**Slc7a6, Y+L amino acid transporter 2, Mus musculus**

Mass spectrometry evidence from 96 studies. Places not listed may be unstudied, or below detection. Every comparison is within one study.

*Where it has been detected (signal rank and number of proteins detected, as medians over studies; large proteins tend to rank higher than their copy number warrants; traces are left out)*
- spinal cord stem cell cultures [no. 860 of 7700 (1 study)]
- cultured microglia [no. 1400 of 7000 (1 study)]
- granulosa cells [no. 1700 of 3200 (1 study)]
- pulmonary artery smooth muscle cells [no. 1400 of 2200 (1 study)]
- testis [no. 3000 of 8600 (3 studies, 1600 to 4500)]
- hepatoma cells [no. 3100 of 8600 (1 study)]
- cytotoxic T cells [no. 2700 of 6400 (4 studies, 2100 to 3800)]
- BV-2 cells [no. 2700 of 6200 (3 studies, 1700 to 3200)]
- ML-1 cells [no. 3100 of 7000 (1 study)]
- full-grown oocytes [no. 2200 of 3400 (1 study)]
- small cell lung cancer cells [no. 2900 of 5700 (1 study)]
- IMG microglial cells [no. 3300 of 7700 (2 studies, 2400 to 4300)]
- blastocyst [no. 2800 of 5100 (2 studies, 2600 to 2900)]
- B16-F10 cells [no. 3300 of 7400 (1 study)]
- AML12 cells [no. 3000 of 5600 (2 studies, 1800 to 4100)]
- embryonic fibroblasts [no. 3300 of 6800 (9 studies, middle half 2100 to 3400)]
- embryonic stem cells [no. 3100 of 5900 (4 studies, 1800 to 4700)]
- pericytes [no. 2900 of 5000 (1 study)]
- Hepa 1-6 cells [no. 3200 of 6100 (2 studies, 1700 to 4800)]
- embryo [no. 3100 of 5400 (2 studies, 2300 to 3900)]
- MEF cells [no. 3100 of 5100 (1 study)]
- primary myoblasts [no. 3400 of 6000 (1 study)]
- fibroblasts [no. 3500 of 6400 (2 studies, 2500 to 4500)]
- adipose tissue [no. 3600 of 6500 (1 study)]
- CD8+ T cells [no. 3800 of 7400 (4 studies, 2600 to 4900)]
- anterior presomitic mesoderm [no. 3900 of 7500 (1 study)]
- Th2 cells [no. 3800 of 7200 (1 study)]
- spermatocytes [no. 3800 of 7000 (1 study)]
- brown adipose tissue [no. 3800 of 7000 (2 studies, 3700 to 3900)]
- round spermatids [no. 3600 of 6100 (2 studies, 2500 to 4700)]
- Hoxb8 progenitor cells [no. 3300 of 4800 (1 study)]
- thoracic aorta [no. 4200 of 7900 (1 study)]
- hematopoietic progenitor cells [no. 3900 of 6600 (1 study)]
- somites [no. 4200 of 7500 (1 study)]
- posterior presomitic mesoderm [no. 4300 of 7400 (1 study)]
- lymph node T cells [no. 4200 of 7000 (1 study)]
- pancreatic cancer cells [no. 4200 of 7100 (1 study)]
- Ba/F3 cells [no. 3800 of 5700 (1 study)]
- head [no. 3900 of 5800 (1 study)]
- MH22a cells [no. 4200 of 6300 (1 study)]
- N9 microglia [no. 4200 of 6300 (1 study)]
- cortical neurons [no. 4100 of 6000 (1 study)]
- neural progenitor cells [no. 4300 of 6300 (1 study)]
- muscle stem cells [no. 4500 of 6900 (1 study)]
- B cells [no. 4800 of 7500 (1 study)]
- ovary [no. 5000 of 7900 (1 study)]
- kidney glomerulus [no. 5300 of 8800 (1 study)]
- blood progenitor cells [no. 5400 of 8300 (1 study)]
- pancreas [no. 5400 of 7900 (1 study)]
- subcutaneous adipose tissue [no. 5800 of 8700 (1 study)]
- primary neurons [no. 6100 of 9200 (1 study)]

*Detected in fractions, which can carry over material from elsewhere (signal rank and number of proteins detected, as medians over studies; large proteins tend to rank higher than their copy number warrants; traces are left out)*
- pancreatic cancer cells, cell surface [no. 53 of 590 (1 study)]
- M1 myeloid leukemia cells, cell surface [no. 80 of 800 (1 study)]
- embryonic stem cells, cell surface [no. 150 of 1000 (1 study)]
- brown adipocytes, mitochondria [no. 790 of 3200 (1 study)]
- E0771 LM2 cells, plasma membrane [no. 890 of 3300 (1 study)]
- bone marrow, membranes [no. 2100 of 8500 (1 study)]

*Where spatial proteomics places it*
- plasma membrane [cortical neurons, primary neurons]

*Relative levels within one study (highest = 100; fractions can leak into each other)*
- blastocyst 100, 4-cell embryo 43, morula 38, 8-cell embryo 34, down to MII oocytes 20
- fractions of neural stem cells: nucleus 100, whole 63, cytosol 40
- fractions of 4T1 cells: motile vesicles 100, blebbisomes 42, 2800 g pellet 42, large extracellular vesicles 35, down to small extracellular vesicles 25

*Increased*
- primary B cells from mouse lymph nodes; activated vs naive: quantified only in Activated control (n=3)
- splenic CD23+ B cells from mice, purified and stimulated in vitro; TLR9 ligand added vs none, in wild-type B cells stimulated with anti-IgM and anti-CD40: 1.4× (n=4)
- splenic CD23+ B cells from mice, purified and stimulated in vitro; TLR9 ligand added vs none, in Rock1 knockout B cells stimulated with anti-IgM and anti-CD40: 1.3× (n=4)
- B cells purified from lymph nodes of adult C57BL/6 mice; anti-CD40 (40 h) vs naive: quantified only in CD40 (n=3)
- B cells purified from lymph nodes of adult C57BL/6 mice; anti-IgM (40 h) vs naive: quantified only in IgM (n=3)
- B cells purified from lymph nodes of adult C57BL/6 mice; anti-IgM + anti-CD40 (40 h) vs naive: quantified only in IgM + CD40 (n=3)
- B cells purified from lymph nodes of adult C57BL/6 mice; anti-IgM + anti-CD40 + IL-4 (40 h) vs naive: quantified only in IgM + CD40 + IL-4 (n=3)
- primary CD4+ T cells from mice transduced with an empty vector; CD3/CD28 activation for 24 h vs non-stimulated, empty vector: 1.9× (n=4)
- primary CD4+ T cells from mice transduced with an empty vector; CD3/CD28 activation for 48 h vs non-stimulated, empty vector: 2.2× (n=4)
- CD8+ T cells from wild-type mice; CD3/CD28 stimulation for 48 h vs not stimulated, Foxk1 knockout: 2.8× (n=4)
- mouse E14Tg2a embryonic stem cells; serum/LIF steady state vs 2iL ground state: 1.7× (n=3)
- mouse E14Tg2a embryonic stem cells; PD0325901 only (CHIR99021 withdrawn) for 3 days vs 2iL: 1.9× (n=3)
- quiescent primary lung fibroblasts from mice, grown to confluence in culture; 450 mOsm/l medium vs 350 mOsm/l control, both at 37 °C: 1.6× (n=2)
- quiescent primary lung fibroblasts from mice, grown to confluence in culture; 32 °C vs 37 °C, both in 350 mOsm/l medium: 1.5× (n=2)
- mouse embryonic fibroblast (MEF) cells; osmotic stress (sucrose 450 mosm/L, 24 h) vs control medium, both mock transfected: 1.6× (n=5)
- mouse embryonic fibroblast (MEF) cells; osmotic stress (sucrose 450 mosm/L, 24 h) vs control medium, both Bpgm knockdown: 1.8× (n=5)
- oocytes isolated from mouse ovaries; postnatal day 5 vs day 2: 1.7× (n=6)
- oocytes isolated from mouse ovaries; postnatal day 15 vs day 10: 2.7× (n=6)
- mouse RAW264.7 macrophage cells; heat stress vs control: 1.6× (n=3)
- sorted male germ cells from mouse testis; zygotene vs leptotene spermatocytes: 1.9× (n=3)
- splenic B cells from adult C57BL/6J mice; fluvastatin pre-treatment vs none, both LPS + IL-4 in cholesterol-free medium: 1.5× (n=4)

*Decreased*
- cultured Kras-driven mouse cancer cells (PMXS vector control line); 24 h starvation vs untreated: 1.4× (n=3)
- primary CD4+ T cells from mice transduced with a Foxk1 vector vs primary CD4+ T cells from mice transduced with an empty vector; FOXK1 overexpression vs empty vector, both activated with CD3/CD28 for 48 h: 1.7× (n=4)
- mouse embryonic fibroblasts and early iPSC colonies during reprogramming with Yamanaka factors; day 3 vs day 0 of reprogramming, wild-type: 1.6× (n=3)
- mouse embryonic fibroblasts and early iPSC colonies during reprogramming with Yamanaka factors; day 3 vs day 0 of reprogramming, CYLD-deficient: 1.7× (n=3)
- mouse embryonic stem cell-derived gastruloids; 48 h vs 0 h: 1.8× (n=3)
- mouse embryonic stem cell-derived gastruloids; 72 h vs 0 h: 2.2× (n=3)
- mouse prostate cancer MPC3 cells; RNF185 shRNA knockdown vs empty pLKO vector control: 1.6× (n=3)
- mouse RAW264.7 macrophage cell line; IFN-γ and LPS (24 h) vs untreated: 4.5× (n=3, technical repeats)

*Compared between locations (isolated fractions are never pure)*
- extracellular vesicles from mouse 4T1 breast cancer cells; MoVes vs small EVs: 4.3× higher (n=3)
- extracellular vesicles from mouse 4T1 breast cancer cells; MoVes vs large EVs: 2.4× higher (n=3)
- mouse neural stem cells; nucleus vs cytosol: 2.3× higher (n=4)
- Mus musculus T-cell blasts; TIS vs parental cell lysate: quantified only in CD4 TIS (n=3)
- Mus musculus T-cell blasts; exosomes vs parental cell lysate: quantified only in CD4 exosomes (n=3)
- Mus musculus T-cell blasts; TIS vs parental cell lysate: quantified only in CD8 TIS (n=3)
- Mus musculus T-cell blasts; exosomes vs parental cell lysate: quantified only in CD8 exosomes (n=3)

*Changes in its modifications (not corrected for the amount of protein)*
- S32 phosphorylation (Q8BGK6): mouse 3T3-L1 adipocytes differentiated in culture; dexamethasone vs untreated, both insulin-stimulated: 1.5× lower (n=4)
- S32 phosphorylation (Q8BGK6): mouse 3T3-L1 adipocytes differentiated in culture; dexamethasone vs untreated, both unstimulated: 1.8× lower (n=4)
- S32 phosphorylation (Q8BGK6): mouse Ba/F3 pro-B cells expressing JAK2; EPO vs untreated, wild-type JAK2: 1.7× higher (n=4)
- S8 phosphorylation (Q8BGK6): mouse embryonic stem cells grown in SILAC medium; etoposide (0.5 µM, 4 h) vs untreated: 2× lower (n=2)
- Y13 phosphorylation (Q8BGK6): mouse NMuMG mammary epithelial cells stably expressing the indicated construct; Fgfr2 lacking exon 18 vs full-length Fgfr2: 2.2× higher (n=4)